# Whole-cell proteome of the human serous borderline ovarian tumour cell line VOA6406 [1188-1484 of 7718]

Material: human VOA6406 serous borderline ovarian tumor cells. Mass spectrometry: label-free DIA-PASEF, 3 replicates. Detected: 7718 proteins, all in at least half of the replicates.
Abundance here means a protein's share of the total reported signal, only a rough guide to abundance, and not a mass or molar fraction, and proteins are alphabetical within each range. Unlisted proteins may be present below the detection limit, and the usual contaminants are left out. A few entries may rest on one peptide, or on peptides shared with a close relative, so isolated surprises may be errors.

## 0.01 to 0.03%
Alanine--tRNA ligase, cytoplasmic (AARS1); ATP-binding cassette sub-family E member 1 (ABCE1); Palmitoyl-protein thioesterase ABHD10, mitochondrial (ABHD10); Acetyl-CoA acetyltransferase, cytosolic (ACAT2); Cytoplasmic aconitate hydratase (ACO1); Aminoacylase-1 (ACY1); Alpha-adducin (ADD1); Adipogenesis regulatory factor (ADIRF); Adenosine kinase (ADK); Adenylosuccinate synthetase isozyme 2 (ADSS2); Mitochondrial inner membrane m-AAA protease component AFG3L2 (AFG3L2); Acylglycerol kinase, mitochondrial (AGK); AH receptor-interacting protein (AIP).
Chitobiosyldiphosphodolichol beta-mannosyltransferase (ALG1); AP-3 complex subunit beta-1 (AP3B1); AP-3 complex subunit delta-1 (AP3D1); Rho GTPase-activating protein 1 (ARHGAP1); Rho GTPase-activating protein 35 (ARHGAP35); ADP-ribosylation factor-like protein 3 (ARL3); Acid ceramidase (ASAH1); Asparagine synthetase [glutamine-hydrolyzing] (ASNS); ATPase family AAA domain-containing protein 3A (ATAD3A); Sodium/potassium-transporting ATPase subunit beta-3 (ATP1B3); V-type proton ATPase subunit B, brain isoform (ATP6V1B2); Tyrosine-protein kinase BAZ1B (BAZ1B); Bcl-2-like protein 1 (BCL2L1).
3'(2'),5'-bisphosphate nucleotidase 1 (BPNT1); Cysteine--tRNA ligase, cytoplasmic (CARS1); Caveolae-associated protein 3 (CAVIN3); Cell cycle and apoptosis regulator protein 2 (CCAR2); CD2 antigen cytoplasmic tail-binding protein 2 (CD2BP2); HLA class II histocompatibility antigen gamma chain (CD74); CD81 antigen (CD81); Cadherin-2 (CDH2); Choline/ethanolaminephosphotransferase 1 (CEPT1); Cytoskeleton-associated protein 5 (CKAP5); Cyclin-dependent kinases regulatory subunit 2 (CKS2); ATP-dependent Clp protease proteolytic subunit, mitochondrial (CLPP); ATP-dependent clpX-like chaperone, mitochondrial (CLPX).
CKLF-like MARVEL transmembrane domain-containing protein 6 (CMTM6); 2',3'-cyclic-nucleotide 3'-phosphodiesterase (CNP); Procollagen galactosyltransferase 1 (COLGALT1); Coatomer subunit epsilon (COPE); COP9 signalosome complex subunit 3 (COPS3); COP9 signalosome complex subunit 4 (COPS4); Coactosin-like protein (COTL1); Crk-like protein (CRKL); Cold shock domain-containing protein E1 (CSDE1); C-terminal-binding protein 1 (CTBP1); Cullin-3 (CUL3); Drebrin (DBN1); Drebrin-like protein (DBNL).
dCTP pyrophosphatase 1 (DCTPP1); L-xylulose reductase (DCXR); Probable ATP-dependent RNA helicase DDX47 (DDX47); Probable ATP-dependent RNA helicase DDX56 (DDX56); Delta(24)-sterol reductase (DHCR24); Dihydrofolate reductase (DHFR); Dehydrogenase/reductase SDR family member 7 (DHRS7); Diablo IAP-binding mitochondrial protein (DIABLO); Protein diaphanous homolog 1 (DIAPH1); DnaJ homolog subfamily C member 7 (DNAJC7); Deoxynucleotidyltransferase terminal-interacting protein 2 (DNTTIP2); Developmentally-regulated GTP-binding protein 1 (DRG1); Desmoplakin (DSP).
Cytoplasmic dynein 1 light intermediate chain 1 (DYNC1LI1); Enoyl-CoA delta isomerase 2 (ECI2); Eukaryotic translation initiation factor 2 subunit 1 (EIF2S1); Eukaryotic translation initiation factor 4E (EIF4E); Eukaryotic translation initiation factor 4 gamma 2 (EIF4G2); ER membrane protein complex subunit 6 (EMC6); Ribosomal RNA small subunit methyltransferase NEP1 (EMG1); Ephrin type-A receptor 2 (EPHA2); Epidermal growth factor receptor kinase substrate 8-like protein 2 (EPS8L2); Extended synaptotagmin-1 (ESYT1); Exosome complex component RRP41 (EXOSC4); Junctional adhesion molecule A (F11R); FAS-associated factor 1 (FAF1).
Oxaloacetate tautomerase FAHD2A, mitochondrial (FAHD2A); Four and a half LIM domains protein 2 (FHL2); Peptidyl-prolyl cis-trans isomerase FKBP2 (FKBP2); Peptidyl-prolyl cis-trans isomerase FKBP8 (FKBP8); Glucose-6-phosphate 1-dehydrogenase (G6PD); Galactokinase (GALK1); H/ACA ribonucleoprotein complex subunit 1 (GAR1); Glutamine--fructose-6-phosphate aminotransferase [isomerizing] 1 (GFPT1); Aspartate aminotransferase, cytoplasmic (GOT1); Glutathione reductase, mitochondrial (GSR); General transcription factor II-I (GTF2I); Histone H1.10 (H1-10); Host cell factor 1 (HCFC1).
HLA class I histocompatibility antigen, B alpha chain (HLA-B); Heat shock protein HSP 90-alpha A2 (HSP90AA2P); Hsp70-binding protein 1 (HSPBP1); Insulin-degrading enzyme (IDE); Isocitrate dehydrogenase [NADP] cytoplasmic (IDH1); Cation-independent mannose-6-phosphate receptor (IGF2R); U3 small nucleolar ribonucleoprotein protein IMP3 (IMP3); Inverted formin-2 (INF2); Integrin alpha-2 (ITGA2); Integrin alpha-6 (ITGA6); Inosine triphosphate pyrophosphatase (ITPA); Alpha-ketoglutarate dehydrogenase component 4 (KGD4); Kinesin light chain 1 (KLC1).
Importin subunit alpha-1 (KPNA2); Importin subunit alpha-4 (KPNA3); Importin subunit alpha-7 (KPNA6); KRR1 small subunit processome component homolog (KRR1); Ladinin-1 (LAD1); Mitochondrial proton/calcium exchanger protein (LETM1); Protein LSM12 (LSM12); Cell growth-regulating nucleolar protein (LYAR); Tyrosine-protein kinase Lyn (LYN); Methionine--tRNA ligase, cytoplasmic (MARS1); Midasin (MDN1); Protein MEMO1 (MEMO1); 7SK snRNA methylphosphate capping enzyme (MEPCE).
Matrix metalloproteinase-14 (MMP14); Double-strand break repair protein MRE11 (MRE11); Large ribosomal subunit protein uL11m (MRPL11); Large ribosomal subunit protein uL22m (MRPL22); Large ribosomal subunit protein mL43 (MRPL43); Large ribosomal subunit protein mL62 (MRPL58); Small ribosomal subunit protein mS27 (MRPS27); Small ribosomal subunit protein mS31 (MRPS31); Small ribosomal subunit protein bS6m (MRPS6); Mitochondrial carrier homolog 1 (MTCH1); c-Myc-binding protein (MYCBP); Unconventional myosin-Ie (MYO1E); Unconventional myosin-VI (MYO6).
N-alpha-acetyltransferase 50 (NAA50); Nascent polypeptide-associated complex subunit alpha, muscle-specific form (NACA); Nuclear autoantigenic sperm protein (NASP); Nck-associated protein 1 (NCKAP1); Nuclear receptor coactivator 5 (NCOA5); NADH dehydrogenase [ubiquinone] 1 alpha subcomplex subunit 2 (NDUFA2); NADH dehydrogenase [ubiquinone] 1 alpha subcomplex subunit 3 (NDUFA3); NADH dehydrogenase [ubiquinone] 1 beta subcomplex subunit 5, mitochondrial (NDUFB5); NADH dehydrogenase [ubiquinone] 1 subunit C2 (NDUFC2); NADH dehydrogenase [ubiquinone] flavoprotein 3, mitochondrial (NDUFV3); Neudesin (NENF); Na(+)/H(+) exchange regulatory cofactor NHE-RF2 (NHERF2); Normal mucosa of esophagus-specific gene 1 protein (NMES1).
NAD(P) transhydrogenase, mitochondrial (NNT); Nucleolar complex protein 3 homolog (NOC3L); U3 small nucleolar RNA-associated protein NOL7 (NOL7); NPC intracellular cholesterol transporter 2 (NPC2); Nucleoplasmin-3 (NPM3); Ribosome biogenesis protein NSA2 homolog (NSA2); Nuclear ubiquitous casein and cyclin-dependent kinase substrate 1 (NUCKS1); NudC domain-containing protein 2 (NUDCD2); Nuclear pore complex protein Nup214 (NUP214); Ornithine aminotransferase, mitochondrial (OAT); Optic atrophy 3 protein (OPA3); Osteoclast-stimulating factor 1 (OSTF1); Mitochondrial inner membrane protein OXA1L (OXA1L).
Choline-phosphate cytidylyltransferase A (PCYT1A); Programmed cell death protein 10 (PDCD10); Protein RRP5 homolog (PDCD11); 2',5'-phosphodiesterase 12 (PDE12); PDZ and LIM domain protein 4 (PDLIM4); Pyridoxal-dependent decarboxylase domain-containing protein 1 (PDXDC1); ATP-dependent 6-phosphofructokinase, liver type (PFKL); Serine/threonine-protein phosphatase PGAM5, mitochondrial (PGAM5); Phosphatidylinositol-binding clathrin assembly protein (PICALM); Phosphatidylinositol transfer protein alpha isoform (PITPNA); Presequence protease, mitochondrial (PITRM1); Multifunctional procollagen lysine hydroxylase and glycosyltransferase LH3 (PLOD3); Xaa-Arg dipeptidase (PM20D2).
Mitochondrial-processing peptidase subunit alpha (PMPCA); Mitochondrial-processing peptidase subunit beta (PMPCB); Polyribonucleotide nucleotidyltransferase 1, mitochondrial (PNPT1); GDP-fucose protein O-fucosyltransferase 1 (POFUT1); DNA-directed RNA polymerase II subunit RPB2 (POLR2B); Serum paraoxonase/arylesterase 2 (PON2); Inorganic pyrophosphatase 2, mitochondrial (PPA2); Amidophosphoribosyltransferase (PPAT); Peptidyl-prolyl cis-trans isomerase H (PPIH); Protein phosphatase methylesterase 1 (PPME1); Serine/threonine-protein phosphatase PP1-gamma catalytic subunit (PPP1CC); Serine/threonine-protein phosphatase 2A 55 kDa regulatory subunit B alpha isoform (PPP2R2A); Protein phosphatase 3 catalytic subunit alpha (PPP3CA).
Serine/threonine-protein phosphatase 6 regulatory subunit 1 (PPP6R1); Prolyl endopeptidase (PREP); 5'-AMP-activated protein kinase catalytic subunit alpha-1 (PRKAA1); cAMP-dependent protein kinase type II-alpha regulatory subunit (PRKAR2A); Ribose-phosphate pyrophosphokinase 1 (PRPS1); Proteasome subunit beta type-2 (PSMB2); Proteasome inhibitor PI31 subunit (PSMF1); Prostaglandin E synthase 3 (PTGES3); Parathymosin (PTMS); Ras-related protein Rab-6A (RAB6A); Rab-like protein 3 (RABL3); UV excision repair protein RAD23 homolog A (RAD23A); DNA repair protein RAD50 (RAD50).
RAF proto-oncogene serine/threonine-protein kinase (RAF1); Ran-specific GTPase-activating protein (RANBP1); E3 SUMO-protein ligase RanBP2 (RANBP2); RNA-binding motif, single-stranded-interacting protein 2 (RBMS2); Protein RCC2 (RCC2); Reticulocalbin-2 (RCN2); Retinol dehydrogenase 14 (RDH14); Mitochondrial Rho GTPase 1 (RHOT1); Regulator of microtubule dynamics protein 3 (RMDN3); Aminopeptidase B (RNPEP); RNA-binding protein RO60 (RO60); Large ribosomal subunit protein eL42 (RPL36A); Large ribosomal subunit protein eL39 (RPL39).
Ribosome-binding protein 1 (RRBP1); Ribonucleoside-diphosphate reductase large subunit (RRM1); Ribonucleoside-diphosphate reductase subunit M2 (RRM2); Scaffold attachment factor B1 (SAFB); Sorting and assembly machinery component 50 homolog (SAMM50); SAP30-binding protein (SAP30BP); Ribosome maturation protein SBDS (SBDS); Secretory carrier-associated membrane protein 1 (SCAMP1); Saccharopine dehydrogenase-like oxidoreductase (SCCPDH); Protein scribble homolog (SCRIB); Protein transport protein Sec16A (SEC16A); Protein transport protein Sec23A (SEC23A); Serpin B6 (SERPINB6).
Sideroflexin-3 (SFXN3); Monocarboxylate transporter 4 (SLC16A3); Electrogenic aspartate/glutamate antiporter SLC25A13, mitochondrial (SLC25A13); Solute carrier family 2, facilitated glucose transporter member 1 (SLC2A1); SWI/SNF-related matrix-associated actin-dependent regulator of chromatin subfamily A member 4 (SMARCA4); Structural maintenance of chromosomes protein 4 (SMC4); WD40 repeat-containing protein SMU1 (SMU1); Gamma-synuclein (SNCG); Small nuclear ribonucleoprotein-associated proteins B and B' (SNRPB); Sorbitol dehydrogenase (SORD); C-Jun-amino-terminal kinase-interacting protein 4 (SPAG9); Signal recognition particle subunit SRP68 (SRP68); Signal recognition particle receptor subunit beta (SRPRB).
Serine/arginine-rich splicing factor 11 (SRSF11); Translocon-associated protein subunit alpha (SSR1); Signal transducer and activator of transcription 3 (STAT3); Serine/threonine-protein kinase 24 (STK24); Syntaxin-binding protein 2 (STXBP2); Small ubiquitin-related modifier 2 (SUMO2); Transcription elongation factor SPT5 (SUPT5H); Supervillin (SVIL); Tubulin-specific chaperone C (TBCC); F-box-like/WD repeat-containing protein TBL1XR1 (TBL1XR1); Transducin beta-like protein 3 (TBL3); Transcription factor A, mitochondrial (TFAM); Protein TFG (TFG).
Transferrin receptor protein 1 (TFRC); THUMP domain-containing protein 1 (THUMPD1); TIR domain-containing adapter molecule 2 (TICAM2/TMED7); Mitochondrial import inner membrane translocase subunit Tim23 (TIMM23); Transmembrane emp24 domain-containing protein 5 (TMED5); Tropomodulin-3 (TMOD3); Trinucleotide repeat-containing gene 18 protein (TNRC18); Tensin-3 (TNS3); TOM1-like protein 2 (TOM1L2); Mitochondrial import receptor subunit TOM70 (TOMM70); DNA topoisomerase 2-alpha (TOP2A); Tumor protein D52 (TPD52); Tripeptidyl-peptidase 1 (TPP1).
Translationally-controlled tumor protein (TPT1); Transformer-2 protein homolog alpha (TRA2A); Transformer-2 protein homolog beta (TRA2B); Multifunctional methyltransferase subunit TRM112-like protein (TRMT112); Tetratricopeptide repeat protein 1 (TTC1); Tubulin beta-2A chain (TUBB2A); Tubulin beta-6 chain (TUBB6); Tubulin gamma-1 chain (TUBG1); SUMO-activating enzyme subunit 2 (UBA2); NEDD8-activating enzyme E1 catalytic subunit (UBA3); Ubiquitin-like modifier-activating enzyme 6 (UBA6); Ubiquitin-associated protein 2-like (UBAP2L); Ubiquitin-conjugating enzyme E2 G1 (UBE2G1).
Ubiquilin-1 (UBQLN1); UBX domain-containing protein 1 (UBXN1); UBX domain-containing protein 4 (UBXN4); Ubiquitin carboxyl-terminal hydrolase isozyme L1 (UCHL1); E3 UFM1-protein ligase 1 (UFL1); Uridine 5'-monophosphate synthase (UMPS); Protein unc-45 homolog A (UNC45A); Ubiquitin carboxyl-terminal hydrolase 14 (USP14); Ubiquitin carboxyl-terminal hydrolase 5 (USP5); Ubiquitin carboxyl-terminal hydrolase 7 (USP7); Something about silencing protein 10 (UTP3); Vesicle-associated membrane protein 5 (VAMP5); Vesicle-associated membrane protein 8 (VAMP8).
Vesicle-associated membrane protein-associated protein A (VAPA); Serine/threonine-protein kinase VRK1 (VRK1); WD repeat-containing protein 43 (WDR43); WD repeat-containing protein 82 (WDR82); DNA repair protein complementing XP-C cells (XPC); Exportin-1 (XPO1); 5'-3' exoribonuclease 2 (XRN2); YLP motif-containing protein 1 (YLPM1); Transcription factor YY2 (YY2); Zinc finger RNA-binding protein (ZFR); Zinc finger protein ZPR1 (ZPR1).